# Biofilm matrix proteome of Pseudomonas brenneri grown as a single-species biofilm

Pseudomonas brenneri, a bacterium isolated from a wastewater facility, was grown alone as a biofilm. The extracellular matrix was extracted with formaldehyde and sodium hydroxide and dialysed before label-free proteomics. Proteins were identified against the strain's own annotated genome.

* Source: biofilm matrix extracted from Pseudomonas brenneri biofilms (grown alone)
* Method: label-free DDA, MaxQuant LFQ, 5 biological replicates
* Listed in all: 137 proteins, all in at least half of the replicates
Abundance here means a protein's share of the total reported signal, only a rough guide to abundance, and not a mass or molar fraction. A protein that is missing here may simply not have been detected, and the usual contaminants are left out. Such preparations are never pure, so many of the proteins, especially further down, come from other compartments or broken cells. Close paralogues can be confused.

BFEJIKAD_04148 (Outer membrane porin F): 17%; BFEJIKAD_02092 (Cold shock protein CapB): 7.8%; BFEJIKAD_02374 (DNA-binding protein HU-beta): 7.5%; BFEJIKAD_01445 (Cold shock protein CapB): 6.8%; BFEJIKAD_04442 (Major cold shock protein CspA): 6.5%; BFEJIKAD_00093 (Phosphate-binding protein PstS): 4.4%; BFEJIKAD_04240 (Acyl carrier protein): 4.3%; BFEJIKAD_05509 (Protein YceI): 3.1%; BFEJIKAD_01766 (hypothetical protein): 2%; BFEJIKAD_01023 (hypothetical protein): 1.8%; BFEJIKAD_04724 (DNA-binding protein HRm): 1.3%; BFEJIKAD_04404 (Superoxide dismutase): 1.3%; BFEJIKAD_04641 (Glutamate/aspartate import solute-binding protein): 1.1%; BFEJIKAD_05250 (50S ribosomal protein L24): 1%; BFEJIKAD_05259 (50S ribosomal protein L23): 0.98%.
BFEJIKAD_00793 (Azurin): 0.84%; BFEJIKAD_01123 (50S ribosomal protein L25): 0.82%; BFEJIKAD_01484 (Leucine-, isoleucine-, valine-, threonine-, and alanine-binding protein): 0.77%; BFEJIKAD_04397 (putative sugar-binding periplasmic protein): 0.73%; BFEJIKAD_05609 (hypothetical protein): 0.71%; BFEJIKAD_05247 (30S ribosomal protein S8): 0.7%; BFEJIKAD_01414 (Elongation factor Ts): 0.68%; BFEJIKAD_05256 (50S ribosomal protein L22): 0.67%; BFEJIKAD_04560 (10 kDa chaperonin): 0.67%; BFEJIKAD_01291 (Nucleoside diphosphate kinase): 0.63%; BFEJIKAD_00240 (ATP synthase subunit beta): 0.63%; BFEJIKAD_05252 (30S ribosomal protein S17): 0.61%; BFEJIKAD_05271 (50S ribosomal protein L1): 0.59%; BFEJIKAD_04899 (50S ribosomal protein L13): 0.54%; BFEJIKAD_04485 (hypothetical protein): 0.53%.
BFEJIKAD_00018 (50S ribosomal protein L33): 0.52%; BFEJIKAD_05269 (50S ribosomal protein L7/L12): 0.51%; BFEJIKAD_04559 (60 kDa chaperonin): 0.49%; BFEJIKAD_00781 (50S ribosomal protein L9): 0.49%; BFEJIKAD_05246 (50S ribosomal protein L6): 0.48%; BFEJIKAD_05245 (50S ribosomal protein L18): 0.46%; BFEJIKAD_00516 (Potassium binding protein Kbp): 0.44%; BFEJIKAD_00549 (ABC transporter arginine-binding protein 1): 0.44%; BFEJIKAD_05272 (50S ribosomal protein L11): 0.42%; BFEJIKAD_03602 (Translation initiation factor IF-1): 0.41%, seen in 4 of 5; BFEJIKAD_04244 (50S ribosomal protein L32): 0.4%, seen in 4 of 5; BFEJIKAD_05136 (Inorganic pyrophosphatase): 0.4%; BFEJIKAD_01866 (Succinate--CoA ligase): 0.38%; BFEJIKAD_05242 (50S ribosomal protein L15): 0.37%; BFEJIKAD_02929 (hypothetical protein): 0.36%.
BFEJIKAD_01378 (Peptidoglycan-associated lipoprotein): 0.35%; BFEJIKAD_05675 (Thioredoxin 1): 0.34%; BFEJIKAD_00626 (L-cystine-binding protein FliY): 0.34%; BFEJIKAD_00391 (Plastocyanin): 0.33%; BFEJIKAD_05257 (30S ribosomal protein S19): 0.33%; BFEJIKAD_05249 (50S ribosomal protein L5): 0.33%; BFEJIKAD_05182 (Outer membrane protein W): 0.33%; BFEJIKAD_02849 (Molybdate-binding protein ModA): 0.33%; BFEJIKAD_04467 (DNA protection during starvation protein 2): 0.32%; BFEJIKAD_00036 (2-iminobutanoate/2-iminopropanoate deaminase): 0.32%; BFEJIKAD_05236 (50S ribosomal protein L17): 0.32%; BFEJIKAD_00004 (hypothetical protein): 0.31%, seen in 4 of 5; BFEJIKAD_04323 (Lysine/arginine/ornithine-binding periplasmic protein): 0.31%; BFEJIKAD_05262 (30S ribosomal protein S10): 0.3%; BFEJIKAD_00779 (30S ribosomal protein S18): 0.29%.
BFEJIKAD_05625 (Putrescine-binding periplasmic protein SpuD): 0.29%; BFEJIKAD_05238 (30S ribosomal protein S4): 0.28%; BFEJIKAD_01864 (Dihydrolipoyl dehydrogenase): 0.28%; BFEJIKAD_00242 (ATP synthase subunit alpha): 0.28%; BFEJIKAD_01021 (30S ribosomal protein S15): 0.27%; BFEJIKAD_02097 (50S ribosomal protein L20): 0.27%; BFEJIKAD_05650 (Glycine cleavage system H protein): 0.26%, seen in 3 of 5; BFEJIKAD_00063 (Protein hcp1): 0.26%; BFEJIKAD_03453 (Peptidyl-prolyl cis-trans isomerase C): 0.26%, seen in 4 of 5; BFEJIKAD_05265 (30S ribosomal protein S7): 0.26%; BFEJIKAD_05248 (30S ribosomal protein S14): 0.26%, seen in 4 of 5; BFEJIKAD_04222 (Electron transfer flavoprotein subunit beta): 0.25%; BFEJIKAD_01865 (Succinate--CoA ligase): 0.25%; BFEJIKAD_01001 (Chaperone protein DnaK): 0.23%; BFEJIKAD_04438 (Glycine cleavage system H protein): 0.23%, seen in 4 of 5.
BFEJIKAD_01052 (Ketol-acid reductoisomerase (NADP(+))): 0.22%; BFEJIKAD_01421 (Outer membrane protein assembly factor BamA): 0.21%, seen in 3 of 5; BFEJIKAD_05254 (50S ribosomal protein L16): 0.21%; BFEJIKAD_03641 (Peptidyl-prolyl cis-trans isomerase cyp18): 0.21%; BFEJIKAD_03867 (Elongation factor P): 0.2%; BFEJIKAD_04011 (hypothetical protein): 0.19%, seen in 3 of 5; BFEJIKAD_04221 (Electron transfer flavoprotein subunit alpha): 0.18%; BFEJIKAD_05638 (Porin-like protein NicP): 0.18%; BFEJIKAD_02082 (Ribose import binding protein RbsB): 0.18%; BFEJIKAD_02093 (hypothetical protein): 0.17%, seen in 3 of 5; BFEJIKAD_01422 (hypothetical protein): 0.17%; BFEJIKAD_01022 (Polyribonucleotide nucleotidyltransferase): 0.17%, seen in 4 of 5; BFEJIKAD_05428 (hypothetical protein): 0.17%; BFEJIKAD_05263 (Elongation factor Tu-A): 0.16%, seen in 3 of 5; BFEJIKAD_01343 (50S ribosomal protein L19): 0.16%.
BFEJIKAD_05240 (30S ribosomal protein S13): 0.16%; BFEJIKAD_00531 (Porin D): 0.15%; BFEJIKAD_01000 (Protein GrpE): 0.15%; BFEJIKAD_05334 (30S ribosomal protein S21): 0.15%, seen in 3 of 5; BFEJIKAD_03947 (hypothetical protein): 0.15%, seen in 4 of 5; BFEJIKAD_05653 (putative binding protein component of ABC iron transporter): 0.14%; BFEJIKAD_02081 (Glutaminase-asparaginase): 0.14%; BFEJIKAD_02470 (Lysine/arginine/ornithine-binding periplasmic protein): 0.14%; BFEJIKAD_00470 (Methionine-binding lipoprotein MetQ): 0.14%; BFEJIKAD_05251 (50S ribosomal protein L14): 0.14%; BFEJIKAD_02938 (4-hydroxyphenylpyruvate dioxygenase): 0.13%, seen in 4 of 5; BFEJIKAD_03822 (Pyrimidine/purine nucleoside phosphorylase): 0.13%, seen in 3 of 5; BFEJIKAD_05270 (50S ribosomal protein L10): 0.12%; BFEJIKAD_00799 (Leucine-, isoleucine-, valine-, threonine-, and alanine-binding protein): 0.12%; BFEJIKAD_00342 (Thiol:disulfide interchange protein DsbA): 0.12%, seen in 4 of 5.
BFEJIKAD_03487 (hypothetical protein): 0.12%, seen in 4 of 5; BFEJIKAD_05261 (50S ribosomal protein L3): 0.12%, seen in 4 of 5; BFEJIKAD_05722 (Transcriptional regulator SutA): 0.11%, seen in 3 of 5; BFEJIKAD_00490 (L-cystine-binding protein FliY): 0.11%; BFEJIKAD_04909 (hypothetical protein): 0.1%; BFEJIKAD_05003 (30S ribosomal protein S20): 0.1%, seen in 4 of 5; BFEJIKAD_04652 (5-aminovalerate aminotransferase DavT): 0.1%; BFEJIKAD_01413 (30S ribosomal protein S2): 0.1%; BFEJIKAD_01952 (Malate:quinone oxidoreductase): 0.098%; BFEJIKAD_04344 (Glycerophosphodiester phosphodiesterase): 0.098%; BFEJIKAD_00239 (ATP synthase epsilon chain): 0.085%; BFEJIKAD_05260 (50S ribosomal protein L4): 0.084%, seen in 4 of 5; BFEJIKAD_01393 (hypothetical protein): 0.083%; BFEJIKAD_02095 (Translation initiation factor IF-3): 0.078%; BFEJIKAD_00327 (Methionine-binding lipoprotein MetQ): 0.077%.
BFEJIKAD_04627 (Alkyl hydroperoxide reductase C): 0.076%, seen in 4 of 5; BFEJIKAD_02370 (Trigger factor): 0.075%; BFEJIKAD_04432 (Arginine deiminase): 0.072%; BFEJIKAD_00655 (NADP-dependent malic enzyme): 0.072%, seen in 4 of 5; BFEJIKAD_05258 (50S ribosomal protein L2): 0.069%; BFEJIKAD_05253 (50S ribosomal protein L29): 0.069%; BFEJIKAD_00778 (30S ribosomal protein S6): 0.067%, seen in 3 of 5; BFEJIKAD_04898 (30S ribosomal protein S9): 0.057%, seen in 3 of 5; BFEJIKAD_01416 (Ribosome-recycling factor): 0.053%; BFEJIKAD_05237 (DNA-directed RNA polymerase subunit alpha): 0.044%, seen in 3 of 5; BFEJIKAD_01433 (Enolase): 0.043%, seen in 4 of 5; BFEJIKAD_05168 (6,7-dimethyl-8-ribityllumazine synthase): 0.04%; BFEJIKAD_04471 (Porin D): 0.036%, seen in 3 of 5; BFEJIKAD_01957 (Enoyl-[acyl-carrier-protein] reductase): 0.036%, seen in 4 of 5; BFEJIKAD_04306 (Aspartate kinase): 0.029%, seen in 3 of 5.
BFEJIKAD_04258 (hypothetical protein): 0.028%, seen in 3 of 5; BFEJIKAD_01161 (Glucosaminate ammonia-lyase): 0.028%, seen in 4 of 5.

Outer membrane porin F is the most prominent protein, and several periplasmic solute-binding proteins (phosphate-binding PstS and amino acid and sugar binding proteins) rank high, which is consistent with outer-membrane and periplasmic material in the matrix. Cold shock proteins, the nucleoid protein HU and many ribosomal proteins are also abundant, showing that cytoplasmic content from lysed or lysing cells contributes to the extract.